Title: ARHGEF12 – Rho guanine nucleotide exchange factor 12 in Chlorocebus sabaeus

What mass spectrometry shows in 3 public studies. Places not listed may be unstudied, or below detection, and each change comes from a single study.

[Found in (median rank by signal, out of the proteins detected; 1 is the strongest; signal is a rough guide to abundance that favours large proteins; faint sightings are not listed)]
- Vero E6 cells (Chlorocebus sabaeus with Severe acute respiratory syndrome coronavirus 2)  #2200 of 5200 (2 studies, 2000 to 2400)
- Vero E6 cells  #2200 of 5100 (2 studies, 1900 to 2500)
- COS-7 cells  #4700 of 7900 (1 study)